# Obp44a, Odorant-binding protein 44a, isoform A in Drosophila melanogaster

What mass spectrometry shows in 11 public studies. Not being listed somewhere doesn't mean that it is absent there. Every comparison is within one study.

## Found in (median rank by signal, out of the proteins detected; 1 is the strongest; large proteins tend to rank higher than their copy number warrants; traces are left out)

head | #120 of 5300 (3 studies, 90 to 170)
prepupa | #160 of 6900 (1 study)
whole body | #120 of 3100 (3 studies, 93 to 420)
larva | #240 of 5100 (2 studies, 210 to 260)
male accessory gland | #320 of 1500 (1 study)
female reproductive tract | #420 of 1700 (1 study)
flight muscle | #610 of 2200 (1 study)

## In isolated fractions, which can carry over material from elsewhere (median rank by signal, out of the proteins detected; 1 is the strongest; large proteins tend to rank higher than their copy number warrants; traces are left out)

brain, mitochondria | #12 of 2000 (1 study)

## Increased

indirect flight muscles of adult Drosophila melanogaster; salm knockdown vs wild type: 2.3x (n=2)

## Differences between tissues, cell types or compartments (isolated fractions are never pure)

Drosophila melanogaster; jump muscle vs flight muscle: 1.9x higher (n=2)